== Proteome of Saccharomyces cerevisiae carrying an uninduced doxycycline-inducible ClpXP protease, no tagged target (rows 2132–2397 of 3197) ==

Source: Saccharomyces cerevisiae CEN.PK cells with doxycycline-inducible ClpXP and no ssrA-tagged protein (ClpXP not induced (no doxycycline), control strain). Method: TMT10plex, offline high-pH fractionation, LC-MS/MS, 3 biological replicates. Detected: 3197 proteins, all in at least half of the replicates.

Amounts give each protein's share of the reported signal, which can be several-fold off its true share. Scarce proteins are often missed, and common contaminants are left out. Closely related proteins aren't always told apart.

2132. Uncharacterized protein YHR202W (YHR202W)	62 ppm
2133. Transcription factor MBP1 (MBP1)	62 ppm, detected in 2 of 3
2134. Histone-lysine N-methyltransferase SET5 (SET5)	62 ppm
2135. Silent chromatin protein ESC1 (ESC1)	62 ppm
2136. Saccharopepsin (PEP4)	62 ppm
2137. Enhancer of polycomb-like protein 1 (EPL1)	62 ppm
2138. DNA repair protein RAD14 (RAD14)	62 ppm
2139. tRNA wybutosine-synthesizing protein 4 (PPM2)	62 ppm
2140. Nucleosome assembly protein (NAP1)	62 ppm, detected in 2 of 3
2141. Protein STE12 (STE12)	62 ppm
2142. Ornithine decarboxylase (SPE1)	62 ppm
2143. Dol-P-Man:Man(7)GlcNAc(2)-PP-Dol alpha-1,6-mannosyltransferase (ALG12)	62 ppm
2144. Protein CCC1 (CCC1)	62 ppm
2145. Large ribosomal subunit protein mL46 (MRPL17)	62 ppm
2146. Serine/threonine-protein kinase HRK1 (HRK1)	62 ppm
2147. Heme-responsive zinc finger transcription factor HAP1 (HAP1)	62 ppm
2148. Serine/threonine-protein kinase YPK3 (YPK3)	62 ppm
2149. Geranylgeranyl transferase type-1 subunit beta (CDC43)	62 ppm
2150. Carnitine O-acetyltransferase YAT2 (YAT2)	61 ppm
2151. Protein MPA43 (MPA43)	61 ppm
2152. Anaphase-promoting complex subunit CDC16 (CDC16)	61 ppm
2153. Probable electron transfer flavoprotein subunit alpha, mitochondrial (AIM45)	61 ppm
2154. DNA replication fork-blocking protein FOB1 (FOB1)	61 ppm
2155. Uncharacterized protein YKR078W (YKR078W)	61 ppm
2156. Protein SIP5 (SIP5)	61 ppm
2157. General transcriptional corepressor CYC8 (CYC8)	61 ppm
2158. Serine/threonine-protein kinase PTK1/STK1 (PTK1)	61 ppm, detected in 2 of 3
2159. Probable phospholipid-transporting ATPase DNF3 (DNF3)	61 ppm
2160. Glycerol-3-phosphate dehydrogenase [NAD(+)] 2, mitochondrial (GPD2)	61 ppm
2161. ER export of PMA1 protein 1 (EXP1)	61 ppm
2162. General amino acid permease AGP2 (AGP2)	61 ppm
2163. Protein CAF130 (CAF130)	61 ppm
2164. D-2-hydroxyglutarate--pyruvate transhydrogenase DLD2 (DLD2)	61 ppm
2165. Mitochondrial 15S rRNA processing factor CCM1 (CCM1)	60 ppm
2166. ATP-dependent RNA helicase FAL1 (FAL1)	60 ppm
2167. Inositol phosphorylceramide synthase regulatory subunit KEI1 (KEI1)	60 ppm
2168. DNA-directed RNA polymerases I, II, and III subunit RPABC4 (RPC10)	60 ppm
2169. Large ribosomal subunit protein eL15B (RPL15B)	60 ppm
2170. Target of rapamycin complex 1 subunit KOG1 (KOG1)	60 ppm
2171. Large ribosomal subunit protein P2A (RPP2A)	60 ppm
2172. Autophagy-related protein 20 (ATG20)	60 ppm
2173. Transcriptional regulatory protein SAP30 (SAP30)	60 ppm
2174. Phosducin-like protein 1 (PLP1)	60 ppm
2175. tRNA N6-adenosine threonylcarbamoyltransferase (KAE1)	60 ppm
2176. DNA polymerase alpha subunit B (POL12)	60 ppm
2177. GID complex subunit 5 (VID28)	60 ppm
2178. MIOREX complex component 12 (MRX12)	60 ppm
2179. SWI5-dependent HO expression protein 3 (SHE3)	60 ppm
2180. Rab proteins geranylgeranyltransferase component A (MRS6)	59 ppm
2181. Lipid droplet-associated triacylglycerol lipase (YPR147C)	59 ppm, detected in 2 of 3
2182. Probable electron transfer flavoprotein subunit beta (CIR1)	59 ppm
2183. Protein ECM25 (ECM25)	59 ppm
2184. Serine/threonine-protein kinase KIC1 (KIC1)	59 ppm
2185. U1 small nuclear ribonucleoprotein 70 kDa homolog (SNP1)	59 ppm
2186. Upstream activation factor subunit UAF30 (UAF30)	59 ppm
2187. Ras GTPase-activating-like protein IQG1 (IQG1)	59 ppm
2188. tRNA:m(4)X modification enzyme TRM13 (TRM13)	59 ppm
2189. Geranylgeranyl transferase type-2 subunit beta (BET2)	59 ppm
2190. SVP1-like protein 2 (HSV2)	59 ppm
2191. Replication factor C subunit 1 (RFC1)	59 ppm
2192. Chitin synthase regulator SKT5 (SKT5)	59 ppm
2193. Uroporphyrinogen-III synthase (HEM4)	59 ppm
2194. Arginyl-tRNA--protein transferase 1 (ATE1)	59 ppm
2195. 6-phosphofructo-2-kinase 1 (PFK26)	59 ppm
2196. Nuclear polyadenylated RNA-binding protein 4 (HRP1)	59 ppm
2197. Serine/threonine-protein kinase PRR1 (PRR1)	59 ppm, detected in 2 of 3
2198. Protein YIP4 (YIP4)	59 ppm
2199. Vacuolar amino acid transporter 7 (AVT7)	58 ppm
2200. Probable electron transfer flavoprotein-ubiquinone oxidoreductase, mitochondrial (CIR2)	58 ppm
2201. Vacuolar protein sorting-associated protein 45 (VPS45)	58 ppm
2202. Alpha-1,3-mannosyltransferase MNT3 (MNT3)	58 ppm
2203. ATP-dependent DNA helicase SRS2 (SRS2)	58 ppm
2204. Phosphatidylinositol 4-phosphate 5-kinase MSS4 (MSS4)	58 ppm
2205. Large ribosomal subunit protein mL44 (MRPL3)	58 ppm
2206. RQC trigger complex helicase SLH1 (SLH1)	58 ppm
2207. Clathrin adapter accessory protein LAA2 (LAA2)	58 ppm
2208. Uncharacterized protein YML020W (YML020W)	58 ppm
2209. D-arabinose 1-dehydrogenase (ARA2)	58 ppm, detected in 2 of 3
2210. Putative nitroreductase HBN1 (HBN1)	58 ppm
2211. Ribosomal lysine N-methyltransferase 2 (RKM2)	58 ppm
2212. Chromatin assembly factor 1 subunit A (RLF2)	58 ppm
2213. Ras-like protein 2 (RAS2)	58 ppm
2214. GTP-binding protein CIN4 (CIN4)	58 ppm
2215. Spindle pole body component SPC97 (SPC97)	58 ppm
2216. Small ribosomal subunit protein mS41 (FYV4)	58 ppm
2217. U1 small nuclear ribonucleoprotein A (MUD1)	58 ppm
2218. Phosphopantothenoylcysteine decarboxylase subunit SIS2 (SIS2)	58 ppm
2219. ATP-dependent kinase YFH7 (YFH7)	58 ppm
2220. Tubulin-specific chaperone A (RBL2)	57 ppm
2221. Calcium channel YVC1 (YVC1)	57 ppm
2222. Glutaredoxin-2 (GRX2)	57 ppm
2223. Non-classical export protein 2 (NCE102)	57 ppm
2224. Synchronized import protein 1 (SYO1)	57 ppm
2225. Uridine kinase (URK1)	57 ppm
2226. Chromatin assembly factor 1 subunit B (CAC2)	57 ppm
2227. Uncharacterized protein YMR209C (YMR209C)	57 ppm, detected in 2 of 3
2228. Uncharacterized mitochondrial outer membrane protein YDR381C-A (YDR381C-A)	57 ppm
2229. Cell division control protein 45 (CDC45)	57 ppm
2230. Proline-rich protein LAS17 (LAS17)	57 ppm
2231. Chaotic nuclear migration protein 67 (CNM67)	57 ppm, detected in 2 of 3
2232. Oligo-1,6-glucosidase IMA1 (IMA1)	57 ppm
2233. Nucleoporin NUP53 (NUP53)	57 ppm, detected in 2 of 3
2234. Pre-rRNA-processing protein FHL1 (FHL1)	57 ppm
2235. 3,4-dihydroxy-2-butanone 4-phosphate synthase (RIB3)	57 ppm
2236. Thioredoxin-3, mitochondrial (TRX3)	57 ppm
2237. Putative mitochondrial carrier protein PET8 (PET8)	56 ppm
2238. Uncharacterized protein YLR363W-A (YLR363W-A)	56 ppm
2239. 5-formyltetrahydrofolate cyclo-ligase (FAU1)	56 ppm
2240. DNA polymerase eta (RAD30)	56 ppm
2241. N-acetylglucosaminyl-phosphatidylinositol de-N-acetylase (GPI12)	56 ppm
2242. Protein YRO2 (YRO2)	56 ppm
2243. Guanine nucleotide-binding protein subunit beta 1 (GPB1)	56 ppm
2244. General amino acid permease AGP1 (AGP1)	56 ppm
2245. Mitochondrial-processing peptidase subunit beta (MAS1)	56 ppm
2246. Mediator of RNA polymerase II transcription subunit 12 (SRB8)	56 ppm
2247. Phospholipid-transporting ATPase accessory subunit CRF1 (YNR048W)	56 ppm
2248. Phosphate system positive regulatory protein PHO81 (PHO81)	56 ppm
2249. NADPH-dependent diflavin oxidoreductase 1 (TAH18)	56 ppm, detected in 2 of 3
2250. General transcription and DNA repair factor IIH subunit TFB1 (TFB1)	56 ppm
2251. Protein SCD6 (SCD6)	55 ppm
2252. D-arabinose dehydrogenase [NAD(P)+] heavy chain (ARA1)	55 ppm
2253. Dolichyl pyrophosphate Man9GlcNAc2 alpha-1,3-glucosyltransferase (ALG6)	55 ppm
2254. Altered inheritance of mitochondria protein 39, mitochondrial (AIM39)	55 ppm
2255. Serine/threonine-protein kinase KIN2 (KIN2)	55 ppm
2256. UDP-N-acetylglucosamine transferase subunit ALG14 (ALG14)	55 ppm
2257. N-acyl-phosphatidylethanolamine-hydrolyzing phospholipase D, mitochondrial (FMP30)	55 ppm
2258. Serine/threonine-protein kinase PTK2/STK2 (PTK2)	55 ppm, detected in 2 of 3
2259. Nucleoporin SEH1 (SEH1)	55 ppm, detected in 2 of 3
2260. DNA polymerase gamma (MIP1)	55 ppm
2261. UBX domain-containing protein 5 (UBX5)	55 ppm
2262. Protein SQS1 (SQS1)	55 ppm
2263. Membrane-anchored lipid-binding protein SIP3 (SIP3)	55 ppm
2264. Intermediate cleaving peptidase 55 (ICP55)	55 ppm
2265. Dolichyldiphosphatase (CAX4)	55 ppm
2266. Serine/threonine-protein kinase PKH3 (PKH3)	55 ppm
2267. Chromatin structure-remodeling complex protein RSC6 (RSC6)	55 ppm
2268. Target of rapamycin complex subunit LST8 (LST8)	55 ppm
2269. Oxaloacetate tautomerase FMP41, mitochondrial (FMP41)	54 ppm
2270. E3 ubiquitin-protein ligase DMA2 (DMA2)	54 ppm
2271. 3-hydroxy-3-methylglutaryl-coenzyme A reductase 2 (HMG2)	54 ppm
2272. Late secretory pathway protein AVL9 (AVL9)	54 ppm
2273. Kinetochore protein NDC80 (NDC80)	54 ppm
2274. N-glycosylation protein EOS1 (EOS1)	54 ppm
2275. Cytochrome c oxidase assembly factor 1 (COA1)	54 ppm
2276. Spindle pole body component SPC98 (SPC98)	54 ppm, detected in 2 of 3
2277. Nucleoporin NUP85 (NUP85)	54 ppm
2278. Transcriptional regulatory protein RXT2 (RXT2)	54 ppm
2279. Syntaxin UFE1 (UFE1)	54 ppm
2280. Superoxide dismutase 1 copper chaperone (CCS1)	54 ppm
2281. U1 SNP1-associating protein 1 (USA1)	54 ppm
2282. Regulatory protein SIR3 (SIR3)	54 ppm
2283. Probable alpha-1,6-mannosyltransferase MNN11 (MNN11)	54 ppm
2284. Glucan 1,3-beta-glucosidase I/II (EXG1)	54 ppm
2285. Importin beta-like protein KAP122 (KAP122)	54 ppm
2286. Free methionine-R-sulfoxide reductase (YKL069W)	53 ppm
2287. ER membrane protein complex subunit 4 (EMC4)	53 ppm
2288. Homeostatic regulator of DAG (CRM2)	53 ppm, detected in 2 of 3
2289. Protein ZRG17 (ZRG17)	53 ppm, detected in 2 of 3
2290. Syntaxin PEP12 (PEP12)	53 ppm
2291. LAS seventeen-binding protein 5 (LSB5)	53 ppm
2292. Mitochondrial nuclease (NUC1)	53 ppm
2293. Histidinol-phosphatase (HIS2)	53 ppm
2294. Histone deacetylase HDA1 (HDA1)	53 ppm
2295. DNA repair protein RAD4 (RAD4)	53 ppm
2296. Inner membrane assembly complex subunit 22 (INA22)	53 ppm
2297. Protein YIM1 (YIM1)	53 ppm, detected in 2 of 3
2298. Trafficking protein particle complex II-specific subunit 65 (TRS65)	53 ppm
2299. Iron-regulated transcriptional activator AFT1 (AFT1)	53 ppm
2300. Centromere DNA-binding protein complex CBF3 subunit B (CEP3)	53 ppm
2301. Ribosome biogenesis protein SSF1 (SSF1)	53 ppm
2302. Uncharacterized protein YFR016C (YFR016C)	53 ppm
2303. Pheromone alpha factor receptor (STE2)	53 ppm
2304. Na(+)/H(+) antiporter (NHA1)	53 ppm
2305. Phenylalanine--tRNA ligase alpha subunit (FRS2)	53 ppm
2306. DER1-like family member protein 1 (DFM1)	53 ppm
2307. 1-phosphatidylinositol 3-phosphate 5-kinase FAB1 (FAB1)	52 ppm
2308. Sterol esterase 2 (YEH2)	52 ppm, detected in 2 of 3
2309. Cytosolic Fe-S cluster assembly factor NAR1 (NAR1)	52 ppm
2310. Nucleoporin NUP60 (NUP60)	52 ppm, detected in 2 of 3
2311. rRNA methyltransferase 1, mitochondrial (MRM1)	52 ppm
2312. Vacuolar protein sorting-associated protein 3 (VPS3)	52 ppm
2313. Mitochondrial import inner membrane translocase subunit TIM54 (TIM54)	52 ppm
2314. Probable oxidoreductase AIM17 (AIM17)	52 ppm
2315. YAP1-binding protein 2 (YBP2)	52 ppm
2316. Nucleoside transporter FUN26 (FUN26)	52 ppm, detected in 2 of 3
2317. Histone deacetylase complex subunit CTI6 (CTI6)	52 ppm, detected in 2 of 3
2318. General transcription and DNA repair factor IIH subunit SSL1 (SSL1)	52 ppm
2319. Phosphatidylinositol 4,5-bisphosphate-binding protein SLM2 (SLM2)	52 ppm
2320. Dol-P-Glc:Glc(2)Man(9)GlcNAc(2)-PP-Dol alpha-1,2-glucosyltransferase (DIE2)	52 ppm
2321. Serine/threonine-protein kinase/endoribonuclease IRE1 (IRE1)	52 ppm
2322. Phosphatidylserine decarboxylase proenzyme 2 (PSD2)	52 ppm
2323. Phosphate system positive regulatory protein PHO4 (PHO4)	52 ppm
2324. Hsp90 co-chaperone HCH1 (HCH1)	52 ppm
2325. Dolichyl-diphosphooligosaccharide--protein glycosyltransferase subunit SWP1 (SWP1)	52 ppm
2326. Nuclear mRNA export protein SAC3 (SAC3)	52 ppm
2327. Protein kinase-like protein SCY1 (SCY1)	51 ppm, detected in 2 of 3
2328. Histone transcription regulator 3 (HIR3)	51 ppm
2329. DNA-directed RNA polymerase II subunit RPB7 (RPB7)	51 ppm
2330. Casein kinase I homolog 1 (YCK1)	51 ppm, detected in 2 of 3
2331. 1,3-beta-glucan synthase component GSC2 (GSC2)	51 ppm
2332. GID complex subunit 1 (VID30)	51 ppm
2333. Restriction of telomere capping protein 3 (RTC3)	51 ppm, detected in 2 of 3
2334. Uncharacterized protein YKL018C-A (YKL018C-A)	51 ppm
2335. Glycogenin-2 (GLG2)	51 ppm
2336. Rho-GTPase-activating protein RGD2 (RGD2)	51 ppm
2337. Putative protease AXL1 (AXL1)	51 ppm
2338. SPS-sensor serine protease component SSY5 (SSY5)	51 ppm
2339. Mitochondrial inner membrane i-AAA protease supercomplex subunit MGR1 (MGR1)	51 ppm
2340. Monopolin complex subunit LRS4 (LRS4)	51 ppm
2341. Altered inheritance of mitochondria protein 36, mitochondrial (AIM36)	51 ppm
2342. Protein PNS1 (PNS1)	51 ppm
2343. 5'-deoxynucleotidase YBR242W (YBR242W)	51 ppm
2344. Pre-mRNA-splicing factor BRR1 (BRR1)	50 ppm
2345. Peroxisomal membrane protein PEX31 (PEX31)	50 ppm
2346. Casein kinase II subunit beta' (CKB2)	50 ppm
2347. RHO1 GDP-GTP exchange protein 2 (ROM2)	50 ppm
2348. Membrane-anchored lipid-binding protein LAM5 (LAM5)	50 ppm
2349. Monopolar spindle protein 2 (MPS2)	50 ppm
2350. AP-2 complex subunit mu (APM4)	50 ppm
2351. Glucokinase-1 (GLK1)	50 ppm
2352. MIOREX complex component 2 (COQ11)	50 ppm
2353. Putative methyltransferase YGR283C (YGR283C)	50 ppm
2354. Pre-mRNA-splicing factor ISY1 (ISY1)	50 ppm
2355. Pre-mRNA-splicing factor SYF2 (SYF2)	50 ppm, detected in 2 of 3
2356. Probable proline--tRNA ligase, mitochondrial (AIM10)	50 ppm
2357. Uncharacterized protein YMR265C (YMR265C)	50 ppm
2358. Probable metalloreductase AIM14 (AIM14)	50 ppm
2359. ERAD-associated E3 ubiquitin-protein ligase component HRD3 (HRD3)	50 ppm
2360. Cytochrome c oxidase assembly protein COX11, mitochondrial (COX11)	50 ppm
2361. Tryptophan--tRNA ligase, mitochondrial (MSW1)	50 ppm
2362. Mitochondrial-processing peptidase subunit alpha (MAS2)	50 ppm
2363. Restriction of telomere capping protein 1 (RTC1)	50 ppm
2364. Trans-acting factor D (RAF1)	50 ppm
2365. Conserved oligomeric Golgi complex subunit 4 (COG4)	50 ppm, detected in 2 of 3
2366. Protein PBP4 (PBP4)	50 ppm
2367. 20S rRNA accumulation protein 4 (TSR4)	50 ppm
2368. Poly(A) RNA polymerase protein 1 (TRF5)	49 ppm
2369. Chromosome transmission fidelity protein 18 (CTF18)	49 ppm
2370. DNA repair protein RAD7 (RAD7)	49 ppm
2371. Altered inheritance of mitochondria protein 23, mitochondrial (AIM23)	49 ppm
2372. Decapping nuclease RAI1 (RAI1)	49 ppm
2373. Outer spore wall protein 7 (OSW7)	49 ppm
2374. Regulator of V-ATPase in vacuolar membrane protein 1 (RAV1)	49 ppm
2375. Probable dolichyl-phosphate-mannose--protein mannosyltransferase 7 (PMT7)	49 ppm, detected in 2 of 3
2376. Cytochrome oxidase assembly protein SHY1 (SHY1)	49 ppm
2377. Protein SAP1 (SAP1)	49 ppm
2378. Vacuolar zinc transporter COT1 (COT1)	49 ppm
2379. Thiamine biosynthetic bifunctional enzyme (THI6)	49 ppm
2380. Mitochondrial adapter protein MCP1 (MCP1)	49 ppm
2381. Serine/threonine-protein kinase Haspin homolog ALK1 (ALK1)	49 ppm
2382. Transcription factor tau 91 kDa subunit (TFC6)	49 ppm
2383. Rho-GTPase-activating protein LRG1 (LRG1)	49 ppm
2384. Tyrosine-protein phosphatase YVH1 (YVH1)	49 ppm
2385. ATP synthase subunit epsilon, mitochondrial (ATP15)	48 ppm
2386. Polyphosphoinositide phosphatase (FIG4)	48 ppm
2387. Altered inheritance of mitochondria protein 19, mitochondrial (AIM19)	48 ppm
2388. Alpha-1,2-mannosyltransferase ALG9 (ALG9)	48 ppm
2389. IMP-specific 5'-nucleotidase 1 (ISN1)	48 ppm
2390. Ribosomal RNA-processing protein 7 (RRP7)	48 ppm
2391. Protein SRL2 (SRL2)	48 ppm
2392. DNA polymerase epsilon subunit B (DPB2)	48 ppm
2393. DNA repair protein RAD9 (RAD9)	48 ppm
2394. TEL2-interacting protein 1 (TTI1)	48 ppm
2395. Protein transport protein TIP20 (TIP20)	48 ppm
2396. Hexaprenyl pyrophosphate synthase, mitochondrial (COQ1)	48 ppm
2397. Structural maintenance of chromosomes protein 6 (SMC6)	48 ppm